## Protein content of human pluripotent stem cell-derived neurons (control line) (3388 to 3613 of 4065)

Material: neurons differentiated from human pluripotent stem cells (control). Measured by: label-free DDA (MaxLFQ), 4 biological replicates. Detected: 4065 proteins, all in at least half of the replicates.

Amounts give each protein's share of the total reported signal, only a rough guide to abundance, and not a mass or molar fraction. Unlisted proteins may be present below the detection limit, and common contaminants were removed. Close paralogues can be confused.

| Rank | Symbol | Abundance (ppm) | Found in |
| --- | --- | --- | --- |
| 3388 | RFC1 | 9.5 | 4/4 |
| 3389 | RRP1 | 9.5 | 4/4 |
| 3390 | TUBGCP3 | 9.4 | 4/4 |
| 3391 | NKIRAS2 | 9.4 | 4/4 |
| 3392 | SAMD1 | 9.4 | 4/4 |
| 3393 | TXNDC15 | 9.4 | 3/4 |
| 3394 | CPT1C | 9.4 | 4/4 |
| 3395 | CPS1 | 9.4 | 4/4 |
| 3396 | HERC4 | 9.4 | 4/4 |
| 3397 | CDK12 | 9.4 | 4/4 |
| 3398 | PDLIM7 | 9.4 | 4/4 |
| 3399 | SLC8A1 | 9.4 | 3/4 |
| 3400 | ZNF668 | 9.4 | 3/4 |
| 3401 | LRRN1 | 9.4 | 4/4 |
| 3402 | DCUN1D5 | 9.3 | 4/4 |
| 3403 | TPMT | 9.3 | 4/4 |
| 3404 | MRPL46 | 9.3 | 4/4 |
| 3405 | PHF14 | 9.3 | 4/4 |
| 3406 | FRYL | 9.3 | 4/4 |
| 3407 | RFX3 | 9.3 | 3/4 |
| 3408 | ARHGAP23 | 9.3 | 3/4 |
| 3409 | H6PD | 9.3 | 3/4 |
| 3410 | SPCS3 | 9.3 | 2/4 |
| 3411 | GPD2 | 9.3 | 4/4 |
| 3412 | SFSWAP | 9.3 | 4/4 |
| 3413 | OCRL | 9.2 | 4/4 |
| 3414 | MRPL9 | 9.2 | 4/4 |
| 3415 | ASPH | 9.2 | 4/4 |
| 3416 | CAMKV | 9.2 | 4/4 |
| 3417 | ITGB8 | 9.2 | 4/4 |
| 3418 | PLOD1 | 9.2 | 3/4 |
| 3419 | SMYD3 | 9.2 | 4/4 |
| 3420 | CERT1 | 9.2 | 4/4 |
| 3421 | CD47 | 9.2 | 3/4 |
| 3422 | OS9 | 9.1 | 4/4 |
| 3423 | NFYB | 9.1 | 4/4 |
| 3424 | NUDT9 | 9.1 | 4/4 |
| 3425 | NCAPG | 9.1 | 4/4 |
| 3426 | NEGR1 | 9.1 | 4/4 |
| 3427 | PLEKHA6 | 9.1 | 4/4 |
| 3428 | MADD | 9.1 | 4/4 |
| 3429 | UNC45A | 9.1 | 4/4 |
| 3430 | MORF4L2 | 9.1 | 4/4 |
| 3431 | RASA4/RASA4B | 9.1 | 4/4 |
| 3432 | PDZD11 | 9.1 | 4/4 |
| 3433 | UBR5 | 9 | 4/4 |
| 3434 | PPP2R1B | 9 | 4/4 |
| 3435 | GNPAT | 9 | 4/4 |
| 3436 | NOC2L | 9 | 4/4 |
| 3437 | KAZN | 9 | 4/4 |
| 3438 | EIF2B5 | 9 | 4/4 |
| 3439 | FAM98A | 9 | 4/4 |
| 3440 | SCAI | 9 | 4/4 |
| 3441 | NDUFAF2 | 9 | 4/4 |
| 3442 | TSC22D2 | 9 | 4/4 |
| 3443 | COPS7A | 9 | 4/4 |
| 3444 | SAMHD1 | 9 | 4/4 |
| 3445 | NCBP2 | 8.9 | 4/4 |
| 3446 | IMPACT | 8.9 | 4/4 |
| 3447 | GSTM1/GSTM4 | 8.9 | 3/4 |
| 3448 | SPATA33 | 8.9 | 4/4 |
| 3449 | SCAPER | 8.9 | 4/4 |
| 3450 | UQCR10 | 8.9 | 3/4 |
| 3451 | HEATR1 | 8.9 | 4/4 |
| 3452 | CDK6 | 8.9 | 3/4 |
| 3453 | PRMT2 | 8.9 | 4/4 |
| 3454 | NIT2 | 8.9 | 4/4 |
| 3455 | YME1L1 | 8.9 | 4/4 |
| 3456 | SERF2 | 8.9 | 4/4 |
| 3457 | SIRT5 | 8.8 | 4/4 |
| 3458 | RALGAPA1 | 8.8 | 4/4 |
| 3459 | SERPINB6 | 8.8 | 4/4 |
| 3460 | SVIL | 8.8 | 4/4 |
| 3461 | HMGCL | 8.8 | 3/4 |
| 3462 | MED14 | 8.8 | 4/4 |
| 3463 | SMAD1 | 8.8 | 4/4 |
| 3464 | WDR70 | 8.8 | 4/4 |
| 3465 | ATL2 | 8.8 | 3/4 |
| 3466 | CTH | 8.8 | 4/4 |
| 3467 | SUOX | 8.7 | 3/4 |
| 3468 | RETREG3 | 8.7 | 4/4 |
| 3469 | KAT8 | 8.7 | 4/4 |
| 3470 | FUT8 | 8.7 | 4/4 |
| 3471 | ROBO3 | 8.7 | 4/4 |
| 3472 | TTC9C | 8.7 | 3/4 |
| 3473 | ZNF768 | 8.7 | 4/4 |
| 3474 | USP19 | 8.7 | 4/4 |
| 3475 | ANKLE2 | 8.7 | 4/4 |
| 3476 | TMED8 | 8.7 | 4/4 |
| 3477 | S100B | 8.6 | 3/4 |
| 3478 | CNOT10 | 8.6 | 3/4 |
| 3479 | ARHGEF18 | 8.6 | 4/4 |
| 3480 | DENND10/DENND10P1 | 8.6 | 4/4 |
| 3481 | POM121C | 8.6 | 3/4 |
| 3482 | PRKAG1 | 8.5 | 4/4 |
| 3483 | PARD6G/PARD6A/PARD6B | 8.5 | 4/4 |
| 3484 | DMXL2 | 8.5 | 4/4 |
| 3485 | SBF2 | 8.5 | 4/4 |
| 3486 | HID1 | 8.5 | 4/4 |
| 3487 | RASSF2 | 8.5 | 4/4 |
| 3488 | KPNA6 | 8.5 | 3/4 |
| 3489 | METTL16 | 8.5 | 4/4 |
| 3490 | MALSU1 | 8.5 | 4/4 |
| 3491 | FYTTD1 | 8.5 | 4/4 |
| 3492 | TDRKH | 8.5 | 4/4 |
| 3493 | FAM20B | 8.4 | 3/4 |
| 3494 | DAAM1 | 8.4 | 4/4 |
| 3495 | PRNP | 8.4 | 3/4 |
| 3496 | BORCS6 | 8.4 | 4/4 |
| 3497 | ERCC2 | 8.4 | 4/4 |
| 3498 | ARID4B | 8.4 | 4/4 |
| 3499 | PLGRKT | 8.4 | 3/4 |
| 3500 | GM2A | 8.4 | 2/4 |
| 3501 | SRGAP1 | 8.4 | 4/4 |
| 3502 | MTCL2 | 8.4 | 4/4 |
| 3503 | MAPK14 | 8.4 | 3/4 |
| 3504 | MAGED4 | 8.4 | 4/4 |
| 3505 | GPATCH8 | 8.3 | 3/4 |
| 3506 | UBE2E2/UBE2E3/UBE2E1 | 8.3 | 4/4 |
| 3507 | SDF2L1 | 8.3 | 4/4 |
| 3508 | RBM28 | 8.3 | 4/4 |
| 3509 | GPR107 | 8.3 | 4/4 |
| 3510 | SCN3B | 8.3 | 4/4 |
| 3511 | CASKIN1 | 8.3 | 4/4 |
| 3512 | SLC30A9 | 8.3 | 4/4 |
| 3513 | MRPS5 | 8.3 | 3/4 |
| 3514 | TOMM5 | 8.3 | 3/4 |
| 3515 | TM7SF2 | 8.3 | 3/4 |
| 3516 | CNRIP1 | 8.3 | 4/4 |
| 3517 | ZMAT2 | 8.2 | 4/4 |
| 3518 | GSTZ1 | 8.2 | 3/4 |
| 3519 | GNA11 | 8.2 | 4/4 |
| 3520 | TOMM34 | 8.2 | 4/4 |
| 3521 | TST | 8.2 | 2/4 |
| 3522 | ARSA | 8.1 | 4/4 |
| 3523 | IRF3 | 8.1 | 4/4 |
| 3524 | ARG2 | 8.1 | 3/4 |
| 3525 | FNTA | 8.1 | 4/4 |
| 3526 | CTSA | 8.1 | 4/4 |
| 3527 | TGOLN2 | 8.1 | 4/4 |
| 3528 | BAG3 | 8.1 | 4/4 |
| 3529 | GRIP1 | 8.1 | 4/4 |
| 3530 | UBE2L6 | 8 | 3/4 |
| 3531 | AAR2 | 8 | 4/4 |
| 3532 | CRTC1 | 8 | 4/4 |
| 3533 | ACOT1/ACOT2 | 8 | 4/4 |
| 3534 | ZNF362 | 8 | 4/4 |
| 3535 | ZNF292 | 8 | 3/4 |
| 3536 | MDN1 | 8 | 4/4 |
| 3537 | DHFR | 8 | 4/4 |
| 3538 | DERL1 | 8 | 4/4 |
| 3539 | TMEM9B/TMEM9 | 7.9 | 4/4 |
| 3540 | ZFHX4 | 7.9 | 4/4 |
| 3541 | SHMT1 | 7.9 | 4/4 |
| 3542 | PIH1D1 | 7.9 | 3/4 |
| 3543 | NISCH | 7.9 | 4/4 |
| 3544 | PACS2 | 7.9 | 4/4 |
| 3545 | CADM2 | 7.8 | 4/4 |
| 3546 | PLXNA4 | 7.8 | 3/4 |
| 3547 | VTI1A | 7.8 | 4/4 |
| 3548 | ATAD2 | 7.8 | 4/4 |
| 3549 | MPP3 | 7.8 | 4/4 |
| 3550 | HSPA12A | 7.8 | 4/4 |
| 3551 | MED25 | 7.8 | 4/4 |
| 3552 | RANBP9 | 7.8 | 4/4 |
| 3553 | CDC26 | 7.8 | 4/4 |
| 3554 | MRPL17 | 7.8 | 4/4 |
| 3555 | ASCC2 | 7.8 | 4/4 |
| 3556 | RALBP1 | 7.8 | 4/4 |
| 3557 | TCF20 | 7.7 | 4/4 |
| 3558 | PIK3C2B | 7.7 | 4/4 |
| 3559 | NCBP3 | 7.7 | 4/4 |
| 3560 | MRPL14 | 7.7 | 2/4 |
| 3561 | CLK3 | 7.7 | 3/4 |
| 3562 | ZNF48 | 7.7 | 4/4 |
| 3563 | FAM171A1 | 7.7 | 4/4 |
| 3564 | MAPK7 | 7.7 | 4/4 |
| 3565 | SS18 | 7.6 | 4/4 |
| 3566 | RB1 | 7.6 | 4/4 |
| 3567 | TRIM67 | 7.6 | 3/4 |
| 3568 | NME7 | 7.6 | 4/4 |
| 3569 | STIM1 | 7.6 | 3/4 |
| 3570 | BAD | 7.6 | 3/4 |
| 3571 | RAB9B | 7.6 | 3/4 |
| 3572 | SDHC | 7.6 | 3/4 |
| 3573 | CCDC51 | 7.6 | 4/4 |
| 3574 | NR2F2 | 7.6 | 4/4 |
| 3575 | AARS2 | 7.6 | 4/4 |
| 3576 | MEX3D | 7.6 | 4/4 |
| 3577 | VPS36 | 7.5 | 3/4 |
| 3578 | VWA5A | 7.5 | 4/4 |
| 3579 | ZCCHC8 | 7.5 | 4/4 |
| 3580 | MTPAP | 7.5 | 3/4 |
| 3581 | SH3BP4 | 7.5 | 3/4 |
| 3582 | TRMT6 | 7.5 | 4/4 |
| 3583 | COMMD2 | 7.5 | 4/4 |
| 3584 | LRRC8A | 7.5 | 4/4 |
| 3585 | PARVA | 7.4 | 4/4 |
| 3586 | SYNJ2BP | 7.4 | 3/4 |
| 3587 | BSCL2 | 7.4 | 3/4 |
| 3588 | RASA3 | 7.4 | 3/4 |
| 3589 | SMG1 | 7.4 | 3/4 |
| 3590 | WDR54 | 7.4 | 4/4 |
| 3591 | MCAM | 7.4 | 4/4 |
| 3592 | BOD1 | 7.4 | 3/4 |
| 3593 | RBBP5 | 7.4 | 3/4 |
| 3594 | METAP2 | 7.4 | 4/4 |
| 3595 | TMEM63B | 7.4 | 3/4 |
| 3596 | ZFYVE19 | 7.4 | 3/4 |
| 3597 | TBCEL | 7.4 | 4/4 |
| 3598 | FOXK2 | 7.3 | 4/4 |
| 3599 | MTIF3 | 7.3 | 2/4 |
| 3600 | CCDC97 | 7.3 | 4/4 |
| 3601 | ADGRL2 | 7.3 | 4/4 |
| 3602 | TTC19 | 7.3 | 3/4 |
| 3603 | TMCC1 | 7.3 | 4/4 |
| 3604 | SGSH | 7.3 | 4/4 |
| 3605 | USP8 | 7.2 | 4/4 |
| 3606 | EGLN1 | 7.2 | 4/4 |
| 3607 | FHL3 | 7.2 | 4/4 |
| 3608 | GALNT2 | 7.2 | 2/4 |
| 3609 | LAMTOR2 | 7.1 | 4/4 |
| 3610 | STRIP1 | 7.1 | 4/4 |
| 3611 | NIPBL | 7.1 | 2/4 |
| 3612 | ANKRD17 | 7.1 | 3/4 |
| 3613 | RAB33A | 7.1 | 4/4 |